**D-ribose pyranase (rbsD), Escherichia coli**

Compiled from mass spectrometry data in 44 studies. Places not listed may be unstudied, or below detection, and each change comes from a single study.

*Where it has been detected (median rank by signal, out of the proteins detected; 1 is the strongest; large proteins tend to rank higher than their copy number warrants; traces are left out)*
• cultured cells (Escherichia coli with Eggerthella lenta); rank 740 of 1300 (1 study)
• biofilm; rank 1100 of 2400 (1 study)
• cultured cells; rank 950 of 1900 (32 studies, middle half 610 to 1100)
• cultured cells (Escherichia coli with Escherichia virus T7); rank 1100 of 2700 (1 study)
• adhered cells; rank 710 of 1000 (1 study)
• cultured cells (Escherichia coli with Escherichia phage hildybeyeler); rank 1400 of 2400 (1 study)
• biofilm (Proteus mirabilis with Escherichia coli with Enterococcus faecalis); rank 3200 of 5700 (1 study)
• biofilm (Proteus mirabilis with Escherichia coli); rank 3400 of 5300 (1 study)

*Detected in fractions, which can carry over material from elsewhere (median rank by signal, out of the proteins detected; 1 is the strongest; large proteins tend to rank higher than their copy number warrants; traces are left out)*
• cultured cells, inclusion bodies; rank 250 of 1100 (1 study)
• cultured cells, insoluble fraction; rank 310 of 1100 (1 study)
• cultured cells, soluble high molecular weight fraction; rank 480 of 1800 (1 study)

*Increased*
• editing-deficient IleRS vs wild-type IleRS, both with clpB deletion and norvaline added, in Escherichia coli K-12 cells: 2× (n=4)
• norvaline added vs no addition, editing-deficient IleRS with clpB deletion, in Escherichia coli K-12 cells: 2.7× (n=4)
• norvaline added vs no addition, editing-deficient IleRS, in Escherichia coli K-12 cells: 2.8× (n=4)
• hfq deletion vs wild type, in Escherichia coli K-12 MG1655 cells grown in Gutnick minimal medium and nitrogen-starved for 24 h: 1.5× (n=3)
• 5x rnpA49 amplification vs rnpA49 parent, both at 30 C, in Escherichia coli K-12 MG1655 cultures: 2.5× (n=2)
• 5x rnpA49 amplification vs rnpA49 parent, both at 40 C, in Escherichia coli K-12 MG1655 cultures: 2.4× (n=2)
• Resc4 expression vs natural metC expression, in soluble fraction of E. coli delta metC cells grown in minimal medium to stationary phase: 1.8× (n=3)

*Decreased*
• pta mutant vs wild type, in Escherichia coli cells: 1.8× (n=3)
• 90 min outgrowth vs stationary phase (0 min), in Escherichia coli K-12 cells growing in LB: 2.7× (n=2)
• sdsR deletion vs wild type, in Escherichia coli K-12 MG1655 cells grown in Gutnick minimal medium and nitrogen-starved for 24 h: 1.4× (n=3)
• recA deletion vs wild type, both treated with ciprofloxacin, in Escherichia coli clinical isolate FI10 cultures in LB medium: 1.5× (n=6)
• evolved K4Me2 vs K4e parental strain, during mevalonate production, in engineered formatotrophic Escherichia coli K4 strains carrying the mevalonate pathway plasmid: 2× (n=4)
• tolC ybjP double deletion vs wild type, exponential phase, in Escherichia coli BW25113 cells grown in Mueller Hinton broth, exponential phase: 4× (n=3)
• tolC ybjP double deletion vs wild type, stationary phase, in Escherichia coli BW25113 cells grown in Mueller Hinton broth, stationary phase: 8.4× (n=3)